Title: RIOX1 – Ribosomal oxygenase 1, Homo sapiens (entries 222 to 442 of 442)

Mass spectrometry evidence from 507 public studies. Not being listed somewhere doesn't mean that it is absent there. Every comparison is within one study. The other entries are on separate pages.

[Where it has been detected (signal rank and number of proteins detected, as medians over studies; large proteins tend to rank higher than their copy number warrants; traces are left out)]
- pancreatic cancer cells: #3500 of 6300 (3 studies, 280 to 3900)
- CD34+ hematopoietic stem/progenitor cells: #3700 of 7000 (1 study)
- A549-ACE2 cells (Homo sapiens with Severe acute respiratory syndrome coronavirus 2): #3500 of 6000 (2 studies, 3100 to 3800)
- HD-MB03 cells: #2900 of 4300 (2 studies, 2500 to 3300)
- Huh7 cells: #3900 of 7500 (6 studies, 2900 to 6000)
- ovarian tumor: #4000 of 8100 (2 studies, 4000 to 4100)
- HPAC cells: #3500 of 6100 (1 study)
- RCC4 cells: #3600 of 6300 (1 study)
- mammary xenograft tumor (Homo sapiens with Mus musculus): #4100 of 8100 (1 study)
- HLE-B3 cells: #3100 of 4600 (1 study)
- MM1 cells: #3500 of 5900 (1 study)
- Hs 578T cells: #3400 of 5500 (1 study)
- HUVEC: #3900 of 7500 (4 studies, 3500 to 4300)
- A375R cells: #3400 of 5600 (1 study)
- OCI-AML3 cells: #3300 of 5200 (2 studies, 2700 to 3800)
- enteroids: #3600 of 6300 (1 study)
- monocyte-derived macrophages: #3500 of 5900 (3 studies, 3000 to 4000)
- colorectal adenoma: #3300 of 5200 (2 studies, 3100 to 3500)
- U1 cells (Homo sapiens with Human immunodeficiency virus 1): #3700 of 6400 (1 study)
- THP-1 macrophages: #3400 of 5500 (5 studies, 2900 to 4600)
- aortic smooth muscle cells: #3300 of 5300 (1 study)
- kidney tubular epithelial cells: #4400 of 9200 (1 study)
- SET-2 cells: #3500 of 5900 (1 study)
- K562 cells: #4000 of 7700 (7 studies, 3200 to 5000)
- valve interstitial cells: #4000 of 7600 (1 study)
- HaCaT cells (Homo sapiens with Human alphaherpesvirus 1): #3500 of 5800 (1 study)
- aortic endothelial cells: #4300 of 8600 (1 study)
- A549-ACE2 cells: #3600 of 6000 (2 studies, 3300 to 3900)
- telencephalic organoids: #3600 of 5900 (1 study)
- MFM223 and MDA-MB-231 cells: #3900 of 6900 (1 study)
- iPSC-derived endothelial cells: #3800 of 6700 (1 study)
- peripheral blood mononuclear cells: #3700 of 6300 (3 studies, 2500 to 4000)
- SK-MEL-239 cells: #3200 of 4700 (1 study)
- A549 cells (Homo sapiens with Severe acute respiratory syndrome coronavirus 2): #3600 of 6000 (2 studies, 3100 to 4200)
- brain endothelial cells: #4300 of 8500 (1 study)
- astrocytes (Homo sapiens with Severe acute respiratory syndrome coronavirus 2): #3500 of 5600 (1 study)
- ERα-CALUX cells: #3200 of 4700 (1 study)
- OECM-1 cells: #3900 of 6700 (1 study)
- A375 cells: #3800 of 6400 (8 studies, middle half 3600 to 4200)
- A549-hACE2 cells (Homo sapiens with Severe acute respiratory syndrome coronavirus 2): #3900 of 6700 (1 study)
- iPSC-derived macrophages: #4500 of 9100 (1 study)
- 22Rv1 cells: #3800 of 6300 (4 studies, 3400 to 4300)
- iPSC-derived neuronal cells: #4100 of 7600 (1 study)
- Huh7 cells (Homo sapiens with SARS coronavirus): #3800 of 6500 (1 study)
- leukemic stem/progenitor cells: #4200 of 7800 (1 study)
- U-937 cells: #3700 of 6100 (4 studies, 1900 to 4400)
- SW620 cells: #4100 of 7200 (2 studies, 3800 to 4300)
- lung endothelial cells: #4400 of 8500 (1 study)
- stem cell-derived cerebral organoids: #3600 of 5600 (1 study)
- astrocytes (Homo sapiens with Human immunodeficiency virus 1 with Severe acute respiratory syndrome coronavirus 2): #3600 of 5600 (1 study)
- kidney endothelial cells: #4400 of 8500 (1 study)
- BT-20 cells: #4300 of 8100 (1 study)
- A549-hACE2 cells: #3900 of 6700 (1 study)
- NT2-D1 cells: #3300 of 4800 (1 study)
- jejunal mucosa: #3900 of 6400 (1 study)
- SW1990 cells: #4000 of 7000 (1 study)
- pancreatic islets: #4000 of 6900 (1 study)
- kidney: #3900 of 6400 (1 study)
- prostate cancer organoids: #4100 of 7100 (1 study)
- hESC-derived organoids: #4100 of 7200 (1 study)
- LS1034 cells: #4300 of 7900 (1 study)
- endothelial colony forming cells: #4500 of 8300 (1 study)
- umbilical vein endothelial cells: #3900 of 6500 (1 study)
- cultured breast cell line: #4100 of 6900 (1 study)
- double-positive cells: #3700 of 5800 (1 study)
- neurons: #3700 of 5800 (1 study)
- hepatocytes: #3600 of 5200 (1 study)
- A673 cells: #3900 of 6300 (1 study)
- bone marrow mesenchymal stem cells: #4200 of 7100 (1 study)
- SKM-1 cells: #3800 of 6000 (1 study)
- A549-ACE2 cells (Homo sapiens with Severe acute respiratory syndrome-related coronavirus): #3800 of 5700 (1 study)
- HFFF2 cells (Homo sapiens with Human betaherpesvirus 5): #4100 of 6800 (1 study)
- EGI-1 cells: #3800 of 5800 (1 study)
- KM12L4a cells: #3700 of 5600 (1 study)
- HEK293 Flp-In cells: #4600 of 8400 (1 study)
- brain organoids (Homo sapiens with Oropouche virus): #3600 of 5200 (1 study)
- dermal fibroblasts: #4300 of 7200 (2 studies, 4000 to 4500)
- T-ALL cells: #4400 of 7500 (1 study)
- UT-7 cells: #3900 of 5900 (1 study)
- cardiac organoids: #4100 of 6600 (1 study)
- iPSC-derived microglia: #4200 of 6700 (2 studies, 4100 to 4300)
- liver endothelial cells: #4700 of 8400 (1 study)
- osteoblasts: #4300 of 7100 (1 study)
- cancer-associated fibroblasts: #4200 of 6700 (2 studies, 4000 to 4500)
- Ewing sarcoma xenograft tumors (Homo sapiens with Mus musculus): #3900 of 5600 (1 study)
- DKFZ-BT66 cells: #3900 of 5700 (1 study)
- THP-1 macrophages (Homo sapiens with Vaccinia virus): #4400 of 7200 (1 study)
- LS180 cells: #5400 of 11000 (1 study)
- cholangiocytes: #4500 of 7500 (1 study)
- PLB-985 cells: #4000 of 5900 (1 study)
- skin organoid epidermis: #4400 of 7100 (1 study)
- MD55A3 cells: #4600 of 7700 (1 study)
- midbrain organoids: #4200 of 6300 (1 study)
- blood outgrowth endothelial cells: #4800 of 8300 (1 study)
- OCI-Ly1 cells: #4700 of 7900 (1 study)
- cardiac endothelial cells: #4900 of 8400 (1 study)
- NCI-H1568 cells: #4500 of 7200 (1 study)
- retinal pigment epithelium: #4500 of 7100 (1 study)
- BJ-5ta cells: #4300 of 6400 (1 study)
- transplanted colon organoids: #4400 of 6700 (1 study)
- foreskin fibroblasts: #5200 of 9000 (1 study)
- 1321N1 cells: #5700 of 11000 (1 study)
- hTERT RPE-1 cells: #4800 of 7800 (2 studies, 4500 to 5200)
- N/TERT-1 keratinocytes: #4600 of 6900 (1 study)
- OV231 cells: #4700 of 7200 (1 study)
- HCT116 cells: #5500 of 9700 (2 studies, 5000 to 6000)
- NCI-H660 cells: #5400 of 9500 (1 study)
- iPSC-derived retinal pigment epithelium: #4900 of 7600 (1 study)
- OV81.2 cells: #4800 of 7200 (1 study)
- LPS141 cells: #5100 of 8200 (1 study)
- pancreatic tumor: #5200 of 8200 (2 studies, 4700 to 5600)
- GP2d cells: #4700 of 6700 (1 study)
- embryoid bodies: #4900 of 7200 (1 study)
- HMy2.C1R cells: #5100 of 7700 (1 study)
- ARPE-19 cells: #5300 of 8300 (1 study)

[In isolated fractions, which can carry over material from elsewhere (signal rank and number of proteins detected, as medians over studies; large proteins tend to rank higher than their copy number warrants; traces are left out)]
- U2OS cells, nucleus: #460 of 3100 (1 study)
- MDA-MB-231 cells, nucleus: #700 of 4600 (1 study)
- H1299 cells, nuclear inclusions: #640 of 3300 (1 study)
- PNT2 cells, membranes: #820 of 3000 (1 study)
- foreskin fibroblasts, nucleus: #1000 of 4500 (1 study)
- HEK293 cells, chromatin: #1100 of 4500 (1 study)

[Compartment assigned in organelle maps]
- nucleus: U2OS cells, NCI-H2009 cells, SGBS preadipocytes, iNeurons

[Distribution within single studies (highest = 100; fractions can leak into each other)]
- biliary tract cancer cell lines 100, bone cancer cell lines 81, upper aerodigestive tract cancer cell lines 69, ovary cancer cell lines 61, down to central nervous system cancer cell lines 26
- MDA-MB-453 cells 100, HCC2157 cells 98, MDA-MB-231 cells 80, BT-549 cells 80, down to HCC1599 cells 50
- embryoid bodies 100, embryonic stem cells 80, foreskin fibroblasts 57
- ME-1 cells 100, OCI-AML5 cells 91, SD-1 cells 86, Kasumi-1 cells 85, down to HL-60 cells 16
- G-361 cells 100, SK-MEL-3 cells 77, A375 cells 65, SK-MEL-1 cells 57, down to SH-4 cells 26
- NALM-16 cells 100, BE-13 cells 75, HPB-ALL cells 71, NALM-6 cells 69, down to MOLT-16 cells 31
- KYSE-270 cells 100, SU.86.86 cells 35, TT cells 31, COR-L24 cells 30
- induced pluripotent stem cells 100, iPSC-derived endothelial cells 26, HUVEC 17
- Jurkat cells 100, SK-N-AS cells 62, CAL-33 cells 50
- A431 cells 100, MCF7 cells 78, NCI-H2030 cells 76, BLM cells 73, down to LPS141 cells 16
- Panc 10.05 cells 100, HPAC cells 67, SW1990 cells 52, MIA PaCa-2 cells 35, down to AsPC-1 cells 29
- SK-OV-3 cells 100, A2780 cells 48, CaOV3 cells 28, ES-2 cells 27, down to KURAMOCHI cells 10

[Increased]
- human BT-549 breast cancer cells vs human MCF-10A breast epithelial cells | BT-549 triple-negative breast cancer cells vs non-tumorigenic MCF-10A cells | 4.1x (n=9)
- crude chromatin fraction of human HEK293 cells | heat shock vs control | 1.8x (n=3)
- crude chromatin fraction of human HEK293 cells | heat shock followed by recovery vs control | 1.7x (n=3)
- human HFF-1 foreskin fibroblasts | HCMV infection (72 h) vs mock, in wild-type cells | 1.6x (n=4)
- day-12 induced neurons derived from human H9 embryonic stem cells | ATG12 knockout vs wild type | 1.4x (n=3)
- human induced pluripotent stem cells 201B7 vs human dermal fibroblasts HDF1388 in culture | iPSC 201B7 vs parental dermal fibroblasts | 1.8x (n=3)
- human Ff-I01 iPSCs differentiated into hepatocyte-like cells in 2D culture | day 7 of differentiation vs day 0 iPSCs | 1.7x (n=3)
- human Ff-I01 iPSCs differentiated into hepatocyte-like cells in 2D culture | day 17 of differentiation vs day 0 iPSCs | 2.3x (n=2)
- immortalized human KM155C25 skeletal muscle satellite cells | differentiation day 3 (72 h) vs proliferating myoblasts (day -1) | 1.4x (n=3)
- immortalized human KM155C25 skeletal muscle satellite cells | differentiation day 4 (96 h) vs proliferating myoblasts (day -1) | 1.4x (n=3)
- left ventricular myocardial tissue of human adults | aortic valve stenosis vs mitral valve regurgitation | 3.4x (n=17)
- liver tissue from patients with hepatocellular carcinoma | hepatocellular carcinoma tumor vs adjacent non-tumor tissue | 2.2x (n=124)
- formalin-fixed paraffin-embedded liver tissue from patients with hepatocellular carcinoma | lymphocyte-rich hepatocellular carcinoma vs adjacent normal tissue | 6.9x (n=13)
- human MDA-MB-231 breast cancer cells vs human MCF-10A breast epithelial cells | MDA-MB-231 triple-negative breast cancer cells vs non-tumorigenic MCF-10A cells | 5.5x (n=9)
- hSYN1::dTomato-positive cells FACS-sorted from telencephalic organoids grown from human H9 dual reporter stem cells | day 120 vs day 40 in hSYN1::dTomato+ neurons | 1.4x (n=3)
- human PC3 prostate cancer cells vs human RWPE-1 benign prostate epithelial cells | PC3 prostate cancer cells vs benign RWPE-1 cells, both in MEM | 2.5x (n=3)
- human ReNcell neural stem cells differentiated into neurons | day 8 vs day 0 of neuronal induction, 3D culture | 1.4x (n=2)
- in vitro differentiated human SGBS adipocytes | 10 µM TBBPA vs DMSO (8 days) | 1.8x (n=4)
- in vitro differentiated human SGBS adipocytes | 10 µM TCBPA vs DMSO (8 days) | 2x (n=4)
- human SUM159 breast cancer cells | MZ1-resistant vs parental | 1.7x (n=4)
- formalin-fixed paraffin-embedded testis biopsies from men with azoospermia | hypospermatogenesis vs obstructive azoospermia with normal spermatogenesis | 2.3x (n=9)
- formalin-fixed paraffin-embedded testis biopsies from men with azoospermia | Sertoli cell only syndrome vs obstructive azoospermia with normal spermatogenesis | 5.2x (n=9)
- PMA-differentiated human THP-1 macrophages | MVA infection (12 h) vs mock-infected (12 h) | 1.3x (n=2)
- chromatin fraction of human U2OS cells | H2O2 (20 min) vs untreated | 1.7x (n=4)
- chromatin fraction of human U2OS cells | H2O2 (60 min) vs untreated | 1.6x (n=4)
- human WaGa Merkel cell carcinoma cells | TA shRNA knockdown vs no knockdown, both with doxycycline for 9 days | 1.6x (n=3)
- human WaGa Merkel cell carcinoma cells | TA shRNA knockdown vs wild type (10 days) | 1.6x (n=3)

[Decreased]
- human ASC/TERT1 adipose-derived mesenchymal stem cells carrying an empty vector | osteogenic induction for 14 days vs growth medium (day 0), mock control cells | 1.6x (n=3)
- 10-week cortical organoids differentiated from human induced pluripotent stem cells vs human induced pluripotent stem cells (UCLiOO017-A-1 line) | cortical organoids (BrainPhys medium) vs undifferentiated iPSCs | 1.6x (n=3)
- microdissected parenchymal regions of pancreas from pancreatic ductal adenocarcinoma patients | neoplastic parenchyma vs histologically healthy acinar parenchyma | 2x (n=9)
- human HCC827 lung adenocarcinoma cells | gefitinib-resistant HCC827/GR vs parental HCC827 | 1.8x (n=3)
- human HCT116 colorectal cancer cells | BRG1 knockout after 8 months vs early time point | 1.5x (n=2)
- human HEK293 cells | ATP5F1B knockout vs wild type | 1.7x (n=3)
- human Huh7.5 hepatoma cells transduced with lentivirus | Zika virus infection vs mock, in empty-vector control cells | 3.3x (n=4)
- human Huh7.5 hepatoma cells transduced with lentivirus | dengue virus 2 infection vs mock, in empty-vector control cells | 2x (n=5)
- proliferative early-passage human IMR90 lung fibroblasts | DMAG-17 (3 days) vs untreated | 2.1x (n=3)
- induced hepatocytes differentiated from human iPSCs in culture vs human induced pluripotent stem cells | induced hepatocytes vs iPSCs, both control | 1.8x (n=5)
- H9 human embryonic stem cells differentiating into induced neurons by NGN2 induction | day 1 vs day 0 of neuronal differentiation | 1.4x (n=2)
- H9 human embryonic stem cells differentiating into induced neurons by NGN2 induction | day 2 vs day 0 of neuronal differentiation | 1.5x (n=2)
- H9 human embryonic stem cells differentiating into induced neurons by NGN2 induction | day 4 vs day 0 of neuronal differentiation | 1.8x (n=2)
- H9 human embryonic stem cells differentiating into induced neurons by NGN2 induction | day 6 vs day 0 of neuronal differentiation | 2.1x (n=2); this study has 3 more such comparisons
- human iPSC-derived cells carrying doxycycline-inducible NGN2, cultured feeder-free | day 7 of neuronal induction vs undifferentiated iPSCs | 2.5x (n=3)
- human iPSC-derived cells carrying doxycycline-inducible NGN2, cultured feeder-free | day 14 of neuronal induction vs undifferentiated iPSCs | 2.2x (n=3)
- human iPSC-derived endothelial cells vs human induced pluripotent stem cells | iPSC-derived endothelial cells (day 21) vs undifferentiated iPSCs | 3.7x (n=3)
- human induced pluripotent stem cells differentiated into keratinocytes in culture | day 17 of differentiation vs day 0 | 2.3x (n=5)
- human KOLF2.1J iPSCs differentiated into neurons in culture | day 7 of neuronal differentiation vs undifferentiated iPSCs | 1.6x (n=5)
- human KOLF2.1J iPSCs differentiated into neurons in culture | day 10 of neuronal differentiation vs undifferentiated iPSCs | 2.6x (n=5)
- human KOLF2.1J iPSCs differentiated into neurons in culture | day 14 of neuronal differentiation vs undifferentiated iPSCs | 3.5x (n=5)
- human KOLF2.1J iPSCs differentiated into neurons in culture | day 21 of neuronal differentiation vs undifferentiated iPSCs | 3.1x (n=5)
- human KOLF2.1J iPSCs differentiated into neurons in culture | day 28 of neuronal differentiation vs undifferentiated iPSCs | 4.3x (n=5)
- human jejunal enteroids derived from adult stem cells | basal-out suspension culture vs Matrigel culture, both in differentiation medium for 6 days | 1.6x (n=4)
- human jejunal enteroids derived from adult stem cells | apical-out suspension culture vs Matrigel culture, both in differentiation medium for 6 days | 1.9x (n=4)
- human MDA-MB-231 breast cancer cells | WEHI-092 (6 h) vs DMSO | 2.1x (n=5)
- human MDA-MB-231 triple-negative breast cancer cells | radioresistant vs parental (radiosensitive) | 2.7x (n=3)
- human ReNcell neural stem cells differentiated into neurons | day 18 vs day 0 of neuronal induction, 2D culture | 1.4x (n=2)
- primary human retinal endothelial cells | miR-143 mimic vs scrambled control miRNA | 1.5x (n=4)
- in vitro differentiated human SGBS adipocytes | rosiglitazone vs DMSO (8 days) | 1.8x (n=3)
- in vitro differentiated human SGBS adipocytes | 10 µM TCBPS vs DMSO (8 days) | 1.5x (n=4)
- human SW620 colorectal adenocarcinoma cells vs human SW480 colorectal adenocarcinoma cells | SW620 vs SW480 cells | 1.4x (n=3)
- human UM-Chor1 chordoma cells expressing Cas9 | TBXT-inhibiting DARPin D4 vs control DARPin E3_5, both with IGFBP3 knockout | quantified only in IGFBP3 KO (n=3)

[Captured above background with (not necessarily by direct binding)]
- tagged-bait pull-downs from human Flp-In T-REx 293 cells | ADAR1 p110 wild-type bait vs GFP control bait, no interferon | quantified only in p110 WT untreated (n=3)
- tagged-bait pull-downs from human Flp-In T-REx 293 cells | ADAR1 p150 wild-type bait vs GFP control bait, no interferon | quantified only in p150 WT untreated (n=2)
- tagged-bait pull-downs from human Flp-In T-REx 293 cells | ADAR1 p110 wild-type bait vs GFP control bait, interferon treated | quantified only in p110 WT IFN (n=3)
- tagged-bait pull-downs from human Flp-In T-REx 293 cells | ADAR1 p150 wild-type bait vs GFP control bait, interferon treated | quantified only in p150 WT IFN (n=3)
- StrepTactin pull-downs from human HEK293 Flp-In T-REx cells | G73,74A FUBI-eS30-StHA pull-down vs HASt-GFP pull-down | quantified only in G73,74A mutant (n=3)
- StrepTactin pull-downs from human HEK293 Flp-In T-REx cells | G74V FUBI-eS30-StHA pull-down vs HASt-GFP pull-down | quantified only in G74V mutant (n=3)
- anti-Drp1 nanotrap and GFP-Trap pull-downs from soluble lysates of human HEK293 cells | Drp1 nanotrap D63 pull-down vs GFP-Trap control | quantified only in D63 nanotrap (n=3)
- anti-GFP pull-downs from human HEK293 cells | GFP-NRBP1 pull-down vs wild-type cells (no GFP), both treated with 0.5 M sorbitol for 30 min | 2.1x (n=5, technical repeats)
- pull-downs with recombinant AMP-Rlig1 from lysates of human HEK293 Rlig1-knockout cells vs pull-downs with beads alone from lysates of human HEK293 Rlig1-knockout cells | AMP-Rlig1 pull-down vs bead control, unstressed cells | 8.4x (n=3)
- pull-downs with recombinant K57A-Rlig1 from lysates of human HEK293 Rlig1-knockout cells vs pull-downs with beads alone from lysates of human HEK293 Rlig1-knockout cells | K57A-Rlig1 pull-down vs bead control, unstressed cells | 9.5x (n=3)
- ChIP pull-downs of crosslinked chromatin from human Jurkat cells | MYB ChIP vs IgG ChIP, both DMSO-treated | 4.2x (n=4)
- ChIP pull-downs of crosslinked chromatin from human Jurkat cells | MYB ChIP vs IgG ChIP, both dTAG-treated | 2.3x (n=4)

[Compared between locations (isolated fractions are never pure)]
- Homo sapiens CD4+ T cells | nucleus vs cytosol, resting cells | 3x higher (n=3)
- microdissected layers of human developing neocortex | cortical plate vs ventricular zone | 2.4x higher (n=4, technical repeats)
- Homo sapiens cultured cells | nucleus vs cytoplasm in mock-infected cells | 150x higher (n=4)
- Homo sapiens | foreskin fibroblasts vs H9 embryonic stem cells | 1.4x lower (n=3)
- Homo sapiens | foreskin fibroblasts vs HS980 embryonic stem cells | 1.4x lower (n=3)
- Homo sapiens foreskin fibroblasts | nuclear vs cytoplasmic fraction, mock-infected | quantified only in Nucleus mock (n=3)
- Homo sapiens | HUVECs vs iPSCs | 4.1x lower (n=3)
- Homo sapiens | hiPS cells vs HEK293 cells, both carrying inducible KRAB-dCas9 | 3x higher (n=3)
- Homo sapiens | KURAMOCHI vs CAOV3 cells | 2.5x lower (n=6)
- Homo sapiens | hSYN1::dTomato+ neurons vs SOX2::EGFP+ progenitors at day 90 | 1.5x higher (n=3)
- Homo sapiens | ductal organoids vs exocrine tissue | 2.6x lower (n=2)
- Homo sapiens | SCC-25 cells vs HSC-6 cells | 1.8x higher (n=3)

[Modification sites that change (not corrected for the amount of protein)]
- S109 phosphorylation (Q9H6W3): human A549 cells | HBSS starvation (1 h) vs fed DMEM | 1.5x lower (n=6)
- S109 phosphorylation (Q9H6W3): human PANC-1 pancreatic carcinoma cells | vvDD-IL2 vaccinia virus infection vs mock | 1.3x lower (n=4)
- S109 phosphorylation (Q9H6W3): human SW-480 colorectal adenocarcinoma cells | LB-100 (4 µM, 12 h) vs untreated | 2.1x higher (n=4)